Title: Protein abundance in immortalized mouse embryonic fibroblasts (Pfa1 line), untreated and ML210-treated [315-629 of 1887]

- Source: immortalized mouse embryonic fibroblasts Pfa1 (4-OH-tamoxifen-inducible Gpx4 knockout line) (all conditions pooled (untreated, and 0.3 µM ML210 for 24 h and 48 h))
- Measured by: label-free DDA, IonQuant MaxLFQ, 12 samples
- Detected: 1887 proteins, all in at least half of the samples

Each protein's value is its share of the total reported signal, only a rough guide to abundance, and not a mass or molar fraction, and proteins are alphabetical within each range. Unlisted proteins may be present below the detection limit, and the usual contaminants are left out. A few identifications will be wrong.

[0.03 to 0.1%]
- Alanine--tRNA ligase, cytoplasmic (Aars1)
- ATP-binding cassette sub-family E member 1 (Abce1)
- Acetyl-CoA acetyltransferase, mitochondrial (Acat1)
- Aconitate hydratase, mitochondrial (Aco2)
- Cytosolic acyl coenzyme A thioester hydrolase (Acot7)
- Alpha-actinin-4 (Actn4)
- Actin-related protein 3 (Actr3)
- Adenylosuccinate lyase (Adsl)
- Aminoacyl tRNA synthase complex-interacting multifunctional protein 1 (Aimp1)
- Aminoacyl tRNA synthase complex-interacting multifunctional protein 2 (Aimp2)
- Adenylate kinase 2, mitochondrial (Ak2)
- THO complex subunit 4 (Alyref)
- ADP-ribosylation factor 1 (Arf1)
- Actin-related protein 2/3 complex subunit 3 (Arpc3)
- Actin-related protein 2/3 complex subunit 4 (Arpc4)
- Asparagine synthetase [glutamine-hydrolyzing] (Asns)
- Bifunctional purine biosynthesis protein ATIC (Atic)
- ATP synthase F(1) complex subunit gamma, mitochondrial (Atp5f1c)
- ATP synthase F(0) complex subunit e, mitochondrial (Atp5me)
- ATP synthase F(0) complex subunit f, mitochondrial (Atp5mf)
- ATP synthase peripheral stalk subunit d, mitochondrial (Atp5pd)
- Ataxin-10 (Atxn10)
- Myc box-dependent-interacting protein 1 (Bin1)
- eIF5-mimic protein 2 (Bzw1)
- Calcyclin-binding protein (Cacybp)
- Cullin-associated NEDD8-dissociated protein 1 (Cand1)
- Adenylyl cyclase-associated protein 1 (Cap1)
- F-actin-capping protein subunit alpha-1 (Capza1)
- F-actin-capping protein subunit alpha-2 (Capza2)
- Caveolae-associated protein 1 (Cavin1)
- Chromobox protein homolog 3 (Cbx3)
- CD44 antigen (Cd44)
- CD63 antigen (Cd63)
- Codanin-1 (Cdan1)
- Hsp90 co-chaperone Cdc37 (Cdc37)
- Cell division control protein 42 homolog (Cdc42)
- Cytoskeleton-associated protein 4 (Ckap4)
- Cytoskeleton-associated protein 5 (Ckap5)
- Calponin-2 (Cnn2)
- Collagen alpha-2(I) chain (Col1a2)
- Coatomer subunit gamma-1 (Copg1)
- Cytochrome c oxidase subunit 4 isoform 1, mitochondrial (Cox4i1)
- Cytochrome c oxidase subunit 6C (Cox6c)
- Cold shock domain-containing protein E1 (Csde1)
- Exportin-2 (Cse1l)
- Cystatin-B (Cstb)
- NADH-cytochrome b5 reductase 3 (Cyb5r3)
- Cytochrome c1, heme protein, mitochondrial (Cyc1)
- Cytochrome c, somatic (Cycs)
- Aspartate--tRNA ligase, cytoplasmic (Dars1)
- Dynactin subunit 1 (Dctn1)
- Dolichyl-diphosphooligosaccharide--protein glycosyltransferase 48 kDa subunit (Ddost)
- ATP-dependent RNA helicase DDX1 (Ddx1)
- ATP-dependent RNA helicase DDX18 (Ddx18)
- Desmin (Des)
- ATP-dependent RNA helicase DHX15 (Dhx15)
- Disks large-associated protein 5 (Dlgap5)
- Dihydrolipoyllysine-residue succinyltransferase component of 2-oxoglutarate dehydrogenase complex, mitochondrial (Dlst)
- DnaJ homolog subfamily A member 1 (Dnaja1)
- Deoxynucleotidyltransferase terminal-interacting protein 2 (Dnttip2)
- Dihydropyrimidinase-related protein 2 (Dpysl2)
- Deoxyuridine 5'-triphosphate nucleotidohydrolase (Dut)
- Dynein light chain 1, cytoplasmic (Dynll1)
- EH domain-containing protein 1 (Ehd1)
- Eukaryotic translation initiation factor 1 (Eif1)
- Eukaryotic translation initiation factor 1A, X-chromosomal (Eif1ax)
- Eukaryotic translation initiation factor 2 subunit 1 (Eif2s1)
- Eukaryotic translation initiation factor 2 subunit 2 (Eif2s2)
- Eukaryotic translation initiation factor 2 subunit 3, X-linked (Eif2s3x)
- Eukaryotic translation initiation factor 3 subunit C (Eif3c)
- Eukaryotic translation initiation factor 3 subunit E (Eif3e)
- Eukaryotic translation initiation factor 3 subunit H (Eif3h)
- Eukaryotic translation initiation factor 3 subunit J-A (Eif3j1)
- Eukaryotic translation initiation factor 3 subunit L (Eif3l)
- Eukaryotic translation initiation factor 3 subunit M (Eif3m)
- Eukaryotic initiation factor 4A-III (Eif4a3)
- Eukaryotic translation initiation factor 4B (Eif4b)
- Eukaryotic translation initiation factor 6 (Eif6)
- ELAV-like protein 1 (Elavl1)
- Bifunctional glutamate/proline--tRNA ligase (Eprs1)
- Eukaryotic peptide chain release factor subunit 1 (Etf1)
- Fatty acid-binding protein 5 (Fabp5)
- Fumarate hydratase, mitochondrial (Fh)
- Peptidyl-prolyl cis-trans isomerase FKBP4 (Fkbp4)
- Far upstream element-binding protein 1 (Fubp1)
- RNA-binding protein FXR1 (Fxr1)
- Glycine--tRNA ligase (Gars1)
- Rab GDP dissociation inhibitor beta (Gdi2)
- Glutaredoxin-3 (Glrx3)
- Glutaminase kidney isoform, mitochondrial (Gls)
- GMP synthase [glutamine-hydrolyzing] (Gmps)
- Guanine nucleotide-binding protein G(i) subunit alpha-2 (Gnai2)
- Glucose-6-phosphate isomerase (Gpi)
- Alanine aminotransferase 2 (Gpt2)
- Glutamate-rich WD repeat-containing protein 1 (Grwd1)
- GTP-binding protein 4 (Gtpbp4)
- Histone H1.0 (H1-0)
- Histone H3.1 (H3c1)
- Hepatoma-derived growth factor (Hdgf)
- Vigilin (Hdlbp)
- Heme oxygenase 1 (Hmox1)
- Heterogeneous nuclear ribonucleoprotein A0 (Hnrnpa0)
- Very-long-chain 3-oxoacyl-CoA reductase (Hsd17b12)
- Isocitrate dehydrogenase [NAD] subunit alpha, mitochondrial (Idh3a)
- Importin-5 (Ipo5)
- Importin-7 (Ipo7)
- Integrin beta-1 (Itgb1)
- Jupiter microtubule associated homolog 1 (Jpt1)
- Lysine--tRNA ligase (Kars1)
- KH domain-containing, RNA-binding, signal transduction-associated protein 1 (Khdrbs1)
- Far upstream element-binding protein 2 (Khsrp)
- Importin subunit alpha-3 (Kpna4)
- Lysosome-associated membrane glycoprotein 2 (Lamp2)
- Cytosol aminopeptidase (Lap3)
- La-related protein 4 (Larp4)
- Leucine--tRNA ligase, cytoplasmic (Lars1)
- Lamin-B1 (Lmnb1)
- Lon protease homolog, mitochondrial (Lonp1)
- Prolow-density lipoprotein receptor-related protein 1 (Lrp1)
- Leucine-rich PPR motif-containing protein, mitochondrial (Lrpprc)
- Protein LSM12 (Lsm12)
- Mesencephalic astrocyte-derived neurotrophic factor (Manf)
- Microtubule-associated protein 1B (Map1b)
- Microtubule-associated protein RP/EB family member 1 (Mapre1)
- Methionine--tRNA ligase, cytoplasmic (Mars1)
- Matrin-3 (Matr3)
- DNA replication licensing factor MCM4 (Mcm4)
- DNA replication licensing factor MCM5 (Mcm5)
- DNA replication licensing factor MCM6 (Mcm6)
- DNA replication licensing factor MCM7 (Mcm7)
- Malate dehydrogenase, cytoplasmic (Mdh1)
- NAD-dependent malic enzyme, mitochondrial (Me2)
- C-1-tetrahydrofolate synthase, cytoplasmic (Mthfd1)
- Monofunctional C1-tetrahydrofolate synthase, mitochondrial (Mthfd1l)
- Myosin regulatory light chain 12B (Myl12b)
- N-alpha-acetyltransferase 50 (Naa50)
- Nuclear autoantigenic sperm protein (Nasp)
- E3 ubiquitin-protein ligase NEDD4 (Nedd4)
- Nestin (Nes)
- Non-POU domain-containing octamer-binding protein (Nono)
- 28S rRNA (cytosine-C(5))-methyltransferase (Nop2)
- Nucleolar protein 56 (Nop56)
- Nucleolar protein 58 (Nop58)
- Nuclear migration protein nudC (Nudc)
- Nuclear mitotic apparatus protein 1 (Numa1)
- Osteoclast-stimulating factor 1 (Ostf1)
- Succinyl-CoA:3-ketoacid coenzyme A transferase 1, mitochondrial (Oxct1)
- Polyadenylate-binding protein 2 (Pabpn1)
- Serine/threonine-protein kinase PAK 2 (Pak2)
- Parkinson disease protein 7 homolog (Park7)
- Protein disulfide-isomerase A4 (Pdia4)
- PDZ and LIM domain protein 1 (Pdlim1)
- Sister chromatid cohesion protein PDS5 homolog B (Pds5b)
- Phosphoglycerate mutase 1 (Pgam1)
- Plakophilin-4 (Pkp4)
- Multifunctional procollagen lysine hydroxylase and glycosyltransferase LH3 (Plod3)
- Serine/threonine-protein phosphatase PP1-alpha catalytic subunit (Ppp1ca)
- Peroxiredoxin-4 (Prdx4)
- Protein arginine N-methyltransferase 5 (Prmt5)
- Pre-mRNA-processing factor 19 (Prpf19)
- Proteasome subunit alpha type-1 (Psma1)
- Proteasome subunit alpha type-4 (Psma4)
- Proteasome subunit alpha type-6 (Psma6)
- Proteasome subunit alpha type-7 (Psma7)
- Proteasome subunit beta type-1 (Psmb1)
- Proteasome subunit beta type-2 (Psmb2)
- 26S proteasome regulatory subunit 4 (Psmc1)
- 26S proteasome regulatory subunit 7 (Psmc2)
- 26S proteasome regulatory subunit 6A (Psmc3)
- 26S proteasome regulatory subunit 10B (Psmc6)
- 26S proteasome non-ATPase regulatory subunit 11 (Psmd11)
- 26S proteasome non-ATPase regulatory subunit 12 (Psmd12)
- 26S proteasome non-ATPase regulatory subunit 2 (Psmd2)
- 26S proteasome non-ATPase regulatory subunit 3 (Psmd3)
- Peptidyl-tRNA hydrolase 2, mitochondrial (Ptrh2)
- Pyrroline-5-carboxylate reductase 2 (Pycr2)
- Ras-related protein Rab-10 (Rab10)
- Ras-related protein Rab-7a (Rab7a)
- Ran-specific GTPase-activating protein (Ranbp1)
- Ran GTPase-activating protein 1 (Rangap1)
- Histone-binding protein RBBP4 (Rbbp4)
- Histone-binding protein RBBP7 (Rbbp7)
- RNA-binding protein 3 (Rbm3)
- RNA binding motif protein, X-linked-like-1 (Rbmxl1)
- Protein RCC2 (Rcc2)
- Radixin (Rdx)
- Transforming protein RhoA (Rhoa)
- Large ribosomal subunit protein eL43 (Rpl37a)
- Dolichyl-diphosphooligosaccharide--protein glycosyltransferase subunit 1 (Rpn1)
- Dolichyl-diphosphooligosaccharide--protein glycosyltransferase subunit 2 (Rpn2)
- Small ribosomal subunit protein uS19 (Rps15)
- Small ribosomal subunit protein eS21 (Rps21)
- Small ribosomal subunit protein eS24 (Rps24)
- Small ribosomal subunit protein uS14 (Rps29)
- Ribosome-binding protein 1 (Rrbp1)
- U3 small nucleolar RNA-interacting protein 2 (Rrp9)
- Ribosomal L1 domain-containing protein 1 (Rsl1d1)
- RuvB-like 1 (Ruvbl1)
- SAP domain-containing ribonucleoprotein (Sarnp)
- Protein transport protein Sec61 subunit alpha isoform 1 (Sec61a1)
- Septin-2 (Septin2)
- Splicing factor 1 (Sf1)
- Serine hydroxymethyltransferase, cytosolic (Shmt1)
- Amino acid transporter heavy chain SLC3A2 (Slc3a2)
- Large neutral amino acids transporter small subunit 1 (Slc7a5)
- SWI/SNF-related matrix-associated actin-dependent regulator of chromatin subfamily A member 5 (Smarca5)
- Staphylococcal nuclease domain-containing protein 1 (Snd1)
- Small nuclear ribonucleoprotein Sm D1 (Snrpd1)
- NHP2-like protein 1 (Snu13)
- Sorting nexin-3 (Snx3)
- Spectrin alpha chain, non-erythrocytic 1 (Sptan1)
- Spermidine synthase (Srm)
- Serine/arginine repetitive matrix protein 2 (Srrm2)
- Serrate RNA effector molecule homolog (Srrt)
- Lupus La protein homolog (Ssb)
- FACT complex subunit SSRP1 (Ssrp1)
- Succinate--CoA ligase [ADP/GDP-forming] subunit alpha, mitochondrial (Suclg1)
- FACT complex subunit SPT16 (Supt16h)
- Heterogeneous nuclear ribonucleoprotein Q (Syncrip)
- Transferrin receptor protein 1 (Tfrc)
- Mitochondrial import inner membrane translocase subunit Tim13 (Timm13)
- Mitochondrial import inner membrane translocase subunit Tim8 A (Timm8a1)
- Talin-1 (Tln1)
- Mitochondrial import receptor subunit TOM34 (Tomm34)
- DNA topoisomerase 2-alpha (Top2a)
- Tumor protein D54 (Tpd52l2)
- Triosephosphate isomerase (Tpi1)
- Tropomyosin alpha-3 chain (Tpm3)
- Transcription intermediary factor 1-beta (Trim28)
- Titin (Ttn)
- Elongation factor Tu, mitochondrial (Tufm)
- Thioredoxin-like protein 1 (Txnl1)
- Splicing factor U2AF 35 kDa subunit (U2af1)
- Ubiquitin-conjugating enzyme E2 variant 1 (Ube2v1)
- Ubiquitin-like protein 4A (Ubl4a)
- Regulator of nonsense transcripts 1 (Upf1)
- Cytochrome b-c1 complex subunit 1, mitochondrial (Uqcrc1)
- Ubiquitin carboxyl-terminal hydrolase 14 (Usp14)
- Vesicle-associated membrane protein-associated protein A (Vapa)
- Vinculin (Vcl)
- Non-selective voltage-gated ion channel VDAC2 (Vdac2)
- Non-selective voltage-gated ion channel VDAC3 (Vdac3)
- Exportin-1 (Xpo1)
- Y-box-binding protein 3 (Ybx3)
- 14-3-3 protein beta/alpha (Ywhab)
- 14-3-3 protein eta (Ywhah)
- 14-3-3 protein theta (Ywhaq)

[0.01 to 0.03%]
- ATP-citrate synthase (Acly)
- Low molecular weight phosphotyrosine protein phosphatase (Acp1)
- Acidic leucine-rich nuclear phosphoprotein 32 family member E (Anp32e)
- Annexin A4 (Anxa4)
- Annexin A6 (Anxa6)
- AP-2 complex subunit beta (Ap2b1)
- ADP-ribosylation factor 4 (Arf4)
- PRA1 family protein 3 (Arl6ip5)
- Actin-related protein 2/3 complex subunit 5 (Arpc5)
- Sarcoplasmic/endoplasmic reticulum calcium ATPase 2 (Atp2a2)
- ATP synthase F(0) complex subunit g, mitochondrial (Atp5mg)
- Multifunctional protein CAD (Cad)
- Protein CDV3 (Cdv3)
- Chloride intracellular channel protein 4 (Clic4)
- Casein kinase II subunit beta (Csnk2b)
- CTP synthase 1 (Ctps1)
- Src substrate cortactin (Cttn)
- DnaJ homolog subfamily B member 11 (Dnajb11)
- Eukaryotic translation elongation factor 1 epsilon-1 (Eef1e1)
- 116 kDa U5 small nuclear ribonucleoprotein component (Eftud2)
- Eukaryotic translation initiation factor 3 subunit I (Eif3i)
- Eukaryotic translation initiation factor 3 subunit K (Eif3k)
- RNA-binding protein EWS (Ewsr1)
- Glucose-6-phosphate 1-dehydrogenase X (G6pdx)
- GRIP and coiled-coil domain-containing protein 2 (Gcc2)
- Guanine nucleotide-binding protein G(I)/G(S)/G(O) subunit gamma-5 (Gng5)
- GrpE protein homolog 1, mitochondrial (Grpel1)
- Gelsolin (Gsn)
- Hydroxyacyl-coenzyme A dehydrogenase, mitochondrial (Hadh)
- Isocitrate dehydrogenase [NADP], mitochondrial (Idh2)
- Insulin-like growth factor 2 mRNA-binding protein 1 (Igf2bp1)
- Insulin-like growth factor 2 mRNA-binding protein 3 (Igf2bp3)
- LIM domain and actin-binding protein 1 (Lima1)
- DNA replication licensing factor MCM2 (Mcm2)
- Cytochrome c oxidase subunit 2 (Mtco2)
- Unconventional myosin-Ic (Myo1c)
- Glycylpeptide N-tetradecanoyltransferase 1 (Nmt1)
- Prolyl 4-hydroxylase subunit alpha-1 (P4ha1)
- Procollagen C-endopeptidase enhancer 1 (Pcolce)
- Membrane-associated progesterone receptor component 1 (Pgrmc1)
- Peptidyl-prolyl cis-trans isomerase C (Ppic)
- Peroxiredoxin-2 (Prdx2)
- Thioredoxin-dependent peroxide reductase, mitochondrial (Prdx3)
- Pre-mRNA-processing-splicing factor 8 (Prpf8)
- Ribose-phosphate pyrophosphokinase 1 (Prps1)
- Proteasome subunit beta type-3 (Psmb3)
- 26S proteasome non-ATPase regulatory subunit 13 (Psmd13)
- Ras-related protein Rab-14 (Rab14)
- Ras-related protein Rap-1b (Rap1b)
- RNA-binding protein 39 (Rbm39)
- Rho-related GTP-binding protein RhoC (Rhoc)
- Succinate dehydrogenase [ubiquinone] flavoprotein subunit, mitochondrial (Sdha)
- Splicing factor 3A subunit 1 (Sf3a1)
- U5 small nuclear ribonucleoprotein 200 kDa helicase (Snrnp200)
- U2 small nuclear ribonucleoprotein A' (Snrpa1)
- Small nuclear ribonucleoprotein G (Snrpg)
- Superoxide dismutase [Mn], mitochondrial (Sod2)
- Spectrin beta chain, non-erythrocytic 1 (Sptbn1)
- Sequestosome-1 (Sqstm1)
- Translocon-associated protein subunit delta (Ssr4)
- Protein SGT1 homolog (Sugt1)
- Treacle protein (Tcof1)
- Mitochondrial import inner membrane translocase subunit TIM50 (Timm50)
- DNA topoisomerase 1 (Top1)
- Transformer-2 protein homolog beta (Tra2b)
- Splicing factor U2AF 65 kDa subunit (U2af2)
- Vesicle-associated membrane protein-associated protein B (Vapb)
- Vacuolar protein sorting-associated protein 35 (Vps35)